# Glycine max LOC100809877 Leucine zipper-EF-hand-containing transmembrane protein 1 [K7KQN8]

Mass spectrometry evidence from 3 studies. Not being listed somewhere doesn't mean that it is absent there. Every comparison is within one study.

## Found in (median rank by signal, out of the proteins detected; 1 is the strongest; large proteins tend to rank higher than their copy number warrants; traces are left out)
root | #1500 of 5500 (1 study)
alternative protein food | #2400 of 4300 (1 study)
leaf | #4700 of 7200 (1 study)